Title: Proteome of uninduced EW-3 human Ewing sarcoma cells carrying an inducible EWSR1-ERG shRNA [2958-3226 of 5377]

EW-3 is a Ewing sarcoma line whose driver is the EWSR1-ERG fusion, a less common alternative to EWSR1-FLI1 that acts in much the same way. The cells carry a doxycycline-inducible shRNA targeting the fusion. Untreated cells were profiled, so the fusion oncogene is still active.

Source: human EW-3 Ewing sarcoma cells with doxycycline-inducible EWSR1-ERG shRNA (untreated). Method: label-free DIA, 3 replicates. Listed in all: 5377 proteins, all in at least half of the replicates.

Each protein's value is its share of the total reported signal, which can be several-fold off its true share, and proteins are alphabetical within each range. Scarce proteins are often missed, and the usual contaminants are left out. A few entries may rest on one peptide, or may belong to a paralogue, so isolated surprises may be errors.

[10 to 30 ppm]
Putative protein-lysine deacylase ABHD14B (ABHD14B) [Q96IU4]; Angiotensin-converting enzyme (ACE) [P12821]; Acyl-coenzyme A thioesterase 13 (ACOT13) [Q9NPJ3]; Peroxisomal acyl-coenzyme A oxidase 1 (ACOX1) [Q15067]; Peroxisomal acyl-coenzyme A oxidase 3 (ACOX3) [O15254]; Long-chain-fatty-acid--CoA ligase 1 (ACSL1) [P33121]; 2-aminoethanethiol dioxygenase (ADO) [Q96SZ5]; Actin filament-associated protein 1 (AFAP1) [Q8N556]; 1-acyl-sn-glycerol-3-phosphate acyltransferase epsilon (AGPAT5) [Q9NUQ2]; Adenylate kinase isoenzyme 5 (AK5) [Q9Y6K8]; A-kinase anchor protein 12 (AKAP12) [Q02952]; Aldehyde dehydrogenase, mitochondrial (ALDH2) [P05091]; Succinate-semialdehyde dehydrogenase, mitochondrial (ALDH5A1) [P51649]; Chitobiosyldiphosphodolichol beta-mannosyltransferase (ALG1) [Q9BT22]; Alpha-1,3/1,6-mannosyltransferase ALG2 (ALG2) [Q9H553]; Anaphase-promoting complex subunit 1 (ANAPC1) [Q9H1A4]; MICOS complex subunit MIC26 (APOO) [Q9BUR5]; ADP-ribosylation factor 1 (ARF1) [P84077]; Armadillo repeat-containing protein 8 (ARMC8) [Q8IUR7]; Probable bifunctional dTTP/UTP pyrophosphatase/methyltransferase protein (ASMTL) [O95671]; Sarcoplasmic/endoplasmic reticulum calcium ATPase 3 (ATP2A3) [Q93084]; Renin receptor (ATP6AP2) [O75787]; V-type proton ATPase 116 kDa subunit a 2 (ATP6V0A2) [Q9Y487].
BRISC and BRCA1-A complex member 1 (BABAM1) [Q9NWV8]; 2-oxoisovalerate dehydrogenase subunit beta, mitochondrial (BCKDHB) [P21953]; Bcl-2-like protein 13 (BCL2L13) [Q9BXK5]; D-beta-hydroxybutyrate dehydrogenase, mitochondrial (BDH1) [Q02338]; Vesicle transport protein SEC20 (BNIP1) [Q12981]; Bromodomain-containing protein 2 (BRD2) [P25440]; TATA-binding protein-associated factor 172 (BTAF1) [O14981]; Protein BUD31 homolog (BUD31) [P41223]; Ester hydrolase C11orf54 (C11orf54) [Q9H0W9]; UPF0488 protein C8orf33 (C8orf33) [Q9H7E9]; Protein CASC3 (CASC3) [O15234]; G1/S-specific cyclin-D1 (CCND1) [P24385]; Scavenger receptor cysteine-rich type 1 protein M160 (CD163L1) [Q9NR16]; Translation initiation factor eIF2 assembly protein (CDC123) [O75794]; Serine/threonine-protein kinase MRCK alpha (CDC42BPA) [Q5VT25]; Centrosomal protein of 290 kDa (CEP290) [O15078]; Cilia- and flagella-associated protein 20 (CFAP20) [Q9Y6A4]; Complement factor H (CFH) [P08603]; Chromodomain-helicase-DNA-binding protein 1 (CHD1) [O14646]; Methylosome subunit pICln (CLNS1A) [P54105]; Clathrin heavy chain 2 (CLTCL1) [P53675]; CCR4-NOT transcription complex subunit 2 (CNOT2) [Q9NZN8]; Conserved oligomeric Golgi complex subunit 4 (COG4) [Q9H9E3].
Cytochrome c oxidase subunit 5B, mitochondrial (COX5B) [P10606]; Carboxypeptidase D (CPD) [O75976]; Oxygen-dependent coproporphyrinogen-III oxidase, mitochondrial (CPOX) [P36551]; Rootletin (CROCC) [Q5TZA2]; Cullin-4A (CUL4A) [Q13619]; Probable ATP-dependent RNA helicase DDX28 (DDX28) [Q9NUL7]; Probable ATP-dependent RNA helicase DDX52 (DDX52) [Q9Y2R4]; Dihydrofolate reductase (DHFR) [P00374]; Disks large homolog 2 (DLG2) [Q15700]; Disks large-associated protein 5 (DLGAP5) [Q15398]; Dynein axonemal heavy chain 9 (DNAH9) [Q9NYC9]; D-aminoacyl-tRNA deacylase 1 (DTD1) [Q8TEA8]; Selenocysteine-specific elongation factor (EEFSEC) [P57772]; EF-hand domain-containing protein D2 (EFHD2) [Q96C19]; Very long chain fatty acid elongase 5 (ELOVL5) [Q9NYP7]; ER membrane protein complex subunit 2 (EMC2) [Q15006]; Ephrin type-A receptor 4 (EPHA4) [P54764]; Epoxide hydrolase 1 (EPHX1) [P07099]; EPM2A-interacting protein 1 (EPM2AIP1) [Q7L775]; Epsin-1 (EPN1) [Q9Y6I3]; Epsin-3 (EPN3) [Q9H201]; Epidermal growth factor receptor substrate 15 (EPS15) [P42566]; ELKS/Rab6-interacting/CAST family member 1 (ERC1) [Q8IUD2].
ERO1-like protein alpha (ERO1A) [Q96HE7]; ESF1 homolog (ESF1) [Q9H501]; Exocyst complex component 6 (EXOC6) [Q8TAG9]; Exosome complex component RRP46 (EXOSC5) [Q9NQT4]; Protein FAM50A (FAM50A) [Q14320]; FK506-binding protein 15 (FKBP15) [Q5T1M5]; Formin-like protein 3 (FMNL3) [Q8IVF7]; Protein farnesyltransferase subunit beta (FNTB) [P49356]; FYVE and coiled-coil domain-containing protein 1 (FYCO1) [Q9BQS8]; Glyceraldehyde-3-phosphate dehydrogenase, testis-specific (GAPDHS) [O14556]; Grancalcin (GCA) [P28676]; Intron Large complex component GCFC2 (GCFC2) [P16383]; Glutamate--cysteine ligase catalytic subunit (GCLC) [P48506]; GDNF family receptor alpha-2 (GFRA2) [O00451]; Cytokine-like nuclear factor N-PAC (GLYR1) [Q49A26]; Glucosamine-6-phosphate deaminase 2 (GNPDA2) [Q8TDQ7]; G-patch domain and KOW motifs-containing protein (GPKOW) [Q92917]; Beta-adrenergic receptor kinase 1 (GRK2) [P25098]; Glycogen synthase kinase-3 alpha (GSK3A) [P49840]; General transcription factor 3C polypeptide 2 (GTF3C2) [Q8WUA4]; Glycogenin-2 (GYG2) [O15488]; HEAT repeat-containing protein 3 (HEATR3) [Q7Z4Q2]; Heme-binding protein 1 (HEBP1) [Q9NRV9].
Heme-binding protein 2 (HEBP2) [Q9Y5Z4]; E3 ISG15--protein ligase HERC5 (HERC5) [Q9UII4]; Histone PARylation factor 1 (HPF1) [Q9NWY4]; Heat shock 70 kDa protein 6 (HSPA6) [P17066]; Immediate early response 3-interacting protein 1 (IER3IP1) [Q9Y5U9]; Intraflagellar transport protein 88 homolog (IFT88) [Q13099]; Immunoglobulin superfamily member 8 (IGSF8) [Q969P0]; Phosphatidylinositol 3,4,5-trisphosphate 5-phosphatase 1 (INPP5D) [Q92835]; Integrator complex subunit 7 (INTS7) [Q9NVH2]; Interferon regulatory factor 6 (IRF6) [O14896]; Protein IWS1 homolog (IWS1) [Q96ST2]; Kinesin-like protein KIF1B (KIF1B) [O60333]; Kinesin-like protein KIF3A (KIF3A) [Q9Y496]; Kinesin heavy chain isoform 5C (KIF5C) [O60282]; Protein KRI1 homolog (KRI1) [Q8N9T8]; Laminin subunit alpha-1 (LAMA1) [P25391]; LanC-like protein 2 (LANCL2) [Q9NS86]; La-related protein 4B (LARP4B) [Q92615]; Leucine carboxyl methyltransferase 1 (LCMT1) [Q9UIC8]; Inner nuclear membrane protein Man1 (LEMD3) [Q9Y2U8]; Leucine-rich repeat and WD repeat-containing protein 1 (LRWD1) [Q9UFC0]; Leucine zipper transcription factor-like protein 1 (LZTFL1) [Q9NQ48]; RNA N(6)-adenosine-methyltransferase METTL16 (METTL16) [Q86W50].
N(6)-adenosine-methyltransferase catalytic subunit METTL3 (METTL3) [Q86U44]; [F-actin]-monooxygenase MICAL1 (MICAL1) [Q8TDZ2]; Migration and invasion enhancer 1 (MIEN1) [Q9BRT3]; Mesoderm induction early response protein 1 (MIER1) [Q8N108]; MORC family CW-type zinc finger protein 3 (MORC3) [Q14149]; Mortality factor 4-like protein 1 (MORF4L1) [Q9UBU8]; 3-mercaptopyruvate sulfurtransferase (MPST) [P25325]; Large ribosomal subunit protein bL28m (MRPL28) [Q13084]; Large ribosomal subunit protein bL33m (MRPL33) [O75394]; Large ribosomal subunit protein mL48 (MRPL48) [Q96GC5]; Small ribosomal subunit protein uS11m (MRPS11) [P82912]; Small ribosomal subunit protein uS17m (MRPS17) [Q9Y2R5]; Small ribosomal subunit protein bS1m (MRPS28) [Q9Y2Q9]; Small ribosomal subunit protein mS31 (MRPS31) [Q92665]; ATP synthase F(0) complex subunit a (MT-ATP6) [P00846]; Phosphatidylinositol-3,5-bisphosphate 3-phosphatase MTMR6 (MTMR6) [Q9Y217]; Myosin light chain kinase, smooth muscle (MYLK) [Q15746]; Unconventional myosin-Vc (MYO5C) [Q9NQX4]; Nibrin (NBN) [O60934]; Neural cell adhesion molecule 1 (NCAM1) [P13591]; Condensin-2 complex subunit D3 (NCAPD3) [P42695]; Nuclear cap-binding protein subunit 2 (NCBP2) [P52298]; NADH dehydrogenase [ubiquinone] 1 alpha subcomplex subunit 11 (NDUFA11) [Q86Y39].
NADH dehydrogenase [ubiquinone] 1 beta subcomplex subunit 3 (NDUFB3) [O43676]; NADH dehydrogenase [ubiquinone] iron-sulfur protein 4, mitochondrial (NDUFS4) [O43181]; Nectin-2 (NECTIN2) [Q92692]; Protein NEDD1 (NEDD1) [Q8NHV4]; Ubiquitin-like protein NEDD8 (NEDD8) [Q15843]; Sialidase-2 (NEU2) [Q9Y3R4]; Nuclear factor 1 C-type (NFIC) [P08651]; Non-homologous end-joining factor 1 (NHEJ1) [Q9H9Q4]; Protein Niban 2 (NIBAN2) [Q96TA1]; Protein NipSnap homolog 3A (NIPSNAP3A) [Q9UFN0]; Nucleoside diphosphate kinase, mitochondrial (NME4) [O00746]; NPC intracellular cholesterol transporter 2 (NPC2) [P61916]; Cytosolic Fe-S cluster assembly factor NUBP2 (NUBP2) [Q9Y5Y2]; FMR1-interacting protein NUFIP2 (NUFIP2) [Q7Z417]; Nuclear pore membrane glycoprotein 210 (NUP210) [Q8TEM1]; Prolyl 3-hydroxylase OGFOD1 (OGFOD1) [Q8N543]; Pre-B-cell leukemia transcription factor 1 (PBX1) [P40424]; Pyridoxal-dependent decarboxylase domain-containing protein 1 (PDXDC1) [Q6P996]; Prefoldin subunit 2 (PFDN2) [Q9UHV9]; Prefoldin subunit 5 (PFDN5) [Q99471]; PHD finger protein 14 (PHF14) [O94880]; Progesterone-induced-blocking factor 1 (PIBF1) [Q8WXW3]; GPI-anchor transamidase component PIGU (PIGU) [Q9H490].
Phosphatidylinositol 4-phosphate 3-kinase C2 domain-containing subunit alpha (PIK3C2A) [O00443]; Phosphatidylinositol 5-phosphate 4-kinase type-2 beta (PIP4K2B) [P78356]; Phosphatidylinositol 5-phosphate 4-kinase type-2 gamma (PIP4K2C) [Q8TBX8]; Serine/threonine-protein kinase PLK1 (PLK1) [P53350]; Patatin-like phospholipase domain-containing protein 6 (PNPLA6) [Q8IY17]; DNA polymerase epsilon catalytic subunit A (POLE) [Q07864]; DNA polymerase epsilon subunit 3 (POLE3) [Q9NRF9]; DNA-directed RNA polymerase II subunit RPB7 (POLR2G) [P62487]; POU domain, class 3, transcription factor 2 (POU3F2) [P20265]; Liprin-beta-1 (PPFIBP1) [Q86W92]; Protoporphyrinogen oxidase (PPOX) [P50336]; Serine/threonine-protein phosphatase 2A 56 kDa regulatory subunit gamma isoform (PPP2R5C) [Q13362]; Protein phosphatase 3 catalytic subunit alpha (PPP3CA) [Q08209]; Protein regulator of cytokinesis 1 (PRC1) [O43663]; Protein kinase C iota type (PRKCI) [P41743]; Pre-mRNA-splicing factor 38A (PRPF38A) [Q8NAV1]; Phosphoribosyl pyrophosphate synthase-associated protein 1 (PRPSAP1) [Q14558]; PSME3-interacting protein (PSME3IP1) [Q9GZU8]; Prostaglandin reductase 2 (PTGR2) [Q8N8N7]; Transcriptional regulator protein Pur-beta (PURB) [Q96QR8]; Peroxidasin homolog (PXDN) [Q92626]; Nicotinate-nucleotide pyrophosphorylase [carboxylating] (QPRT) [Q15274]; Ras-related protein Rab-8A (RAB8A) [P61006].
Rab GTPase-activating protein 1-like (RABGAP1L) [Q5R372]; Ras-related protein Rap-1A (RAP1A) [P62834]; Probable arginine--tRNA ligase, mitochondrial (RARS2) [Q5T160]; Ras GTPase-activating protein 1 (RASA1) [P20936]; RNA-binding protein 15 (RBM15) [Q96T37]; Probable RNA-binding protein 19 (RBM19) [Q9Y4C8]; RNA 3'-terminal phosphate cyclase-like protein (RCL1) [Q9Y2P8]; Retinol dehydrogenase 14 (RDH14) [Q9HBH5]; GTP-binding protein Rheb (RHEB) [Q15382]; RNA ligase 1 (RLIG1) [Q8N999]; Ribosomal protein S6 kinase alpha-4 (RPS6KA4) [O75676]; Sterile alpha motif domain-containing protein 1 (SAMD1) [Q6SPF0]; SAP30-binding protein (SAP30BP) [Q9UHR5]; SR-related and CTD-associated factor 4 (SCAF4) [O95104]; Sex comb on midleg-like protein 2 (SCML2) [Q9UQR0]; Sterol carrier protein 2 (SCP2) [P22307]; Protein transport protein Sec24D (SEC24D) [O94855]; Septin-8 (SEPTIN8) [Q92599]; Serpin B6 (SERPINB6) [P35237]; Actin-histidine N-methyltransferase (SETD3) [Q86TU7]; Endophilin-B2 (SH3GLB2) [Q9NR46]; Tyrosine-protein phosphatase non-receptor type substrate 1 (SIRPA) [P78324]; Long-chain fatty acid transport protein 4 (SLC27A4) [Q6P1M0].
Kanadaptin (SLC4A1AP) [Q9BWU0]; Sodium-dependent multivitamin transporter (SLC5A6) [Q9Y289]; SWI/SNF-related matrix-associated actin-dependent regulator of chromatin subfamily D member 2 (SMARCD2) [Q92925]; Small nuclear ribonucleoprotein-associated proteins B and B' (SNRPB) [P14678]; Sorting nexin-12 (SNX12) [Q9UMY4]; Sortilin-related receptor (SORL1) [Q92673]; Sperm-associated antigen 7 (SPAG7) [O75391]; Spermatogenesis-associated protein 16 (SPATA16) [Q9BXB7]; Spermatogenesis-associated serine-rich protein 2 (SPATS2) [Q86XZ4]; Signal peptidase complex subunit 1 (SPCS1) [Q9Y6A9]; Splicing regulatory glutamine/lysine-rich protein 1 (SREK1) [Q8WXA9]; SLIT-ROBO Rho GTPase-activating protein 2 (SRGAP2) [O75044]; STAM-binding protein (STAMBP) [O95630]; Signal transducer and activator of transcription 2 (STAT2) [P52630]; Serine/threonine-protein kinase 3 (STK3) [Q13188]; Syntaxin-6 (STX6) [O43752]; SURP and G-patch domain-containing protein 1 (SUGP1) [Q8IWZ8]; Small ubiquitin-related modifier 1 (SUMO1) [P63165]; Synapse-associated protein 1 (SYAP1) [Q96A49]; Synaptojanin-2 (SYNJ2) [O15056]; Synaptojanin-2-binding protein (SYNJ2BP) [P57105]; Synemin (SYNM) [O15061]; TBC1 domain family member 4 (TBC1D4) [O60343].
F-box-like/WD repeat-containing protein TBL1X (TBL1X) [O60907]; Transcription factor 20 (TCF20) [Q9UGU0]; Thrombospondin-1 (THBS1) [P07996]; Thymidine kinase, cytosolic (TK1) [P04183]; Sigma intracellular receptor 2 (TMEM97) [Q5BJF2]; Target of EGR1 protein 1 (TOE1) [Q96GM8]; Tonsoku-like protein (TONSL) [Q96HA7]; Torsin-1A (TOR1A) [O14656]; Targeting protein for Xklp2 (TPX2) [Q9ULW0]; Translocator protein (TSPO) [P30536]; Tetratricopeptide repeat protein 27 (TTC27) [Q6P3X3]; Terminal uridylyltransferase 4 (TUT4) [Q5TAX3]; Ubiquitin-conjugating enzyme E2 D3 (UBE2D3) [P61077]; Ubiquitin-conjugating enzyme E2 G1 (UBE2G1) [P62253]; Ubiquitin-conjugating enzyme E2 H (UBE2H) [P62256]; Ubinuclein-2 (UBN2) [Q6ZU65]; Ubiquilin-4 (UBQLN4) [Q9NRR5]; Ubiquitin carboxyl-terminal hydrolase isozyme L3 (UCHL3) [P15374]; BRCA1-A complex subunit RAP80 (UIMC1) [Q96RL1]; Regulator of nonsense transcripts 2 (UPF2) [Q9HAU5]; Ubiquitin carboxyl-terminal hydrolase 19 (USP19) [O94966]; Ubiquitin carboxyl-terminal hydrolase 48 (USP48) [Q86UV5]; U3 small nucleolar RNA-associated protein 15 homolog (UTP15) [Q8TED0].
U3 small nucleolar RNA-associated protein 6 homolog (UTP6) [Q9NYH9]; von Hippel-Lindau disease tumor suppressor (VHL) [P40337]; Vacuolar protein sorting-associated protein 33B (VPS33B) [Q9H267]; Vacuolar protein sorting-associated protein 52 homolog (VPS52) [Q8N1B4]; WW domain-containing adapter protein with coiled-coil (WAC) [Q9BTA9]; Actin-binding protein WASF1 (WASF1) [Q92558]; Actin nucleation-promoting factor WASL (WASL) [O00401]; pre-mRNA 3' end processing protein WDR33 (WDR33) [Q9C0J8]; Exportin-4 (XPO4) [Q9C0E2]; DNA repair protein XRCC1 (XRCC1) [P18887]; YTH domain-containing family protein 3 (YTHDF3) [Q7Z739]; Zinc finger CCCH domain-containing protein 7B (ZC3H7B) [Q9UGR2]; Zinc finger MYND domain-containing protein 11 (ZMYND11) [Q15326]; Zinc finger protein 280C (ZNF280C) [Q8ND82]; Zinc finger protein 444 (ZNF444) [Q8N0Y2]; Box C/D snoRNA protein 1 (ZNHIT6) [Q9NWK9].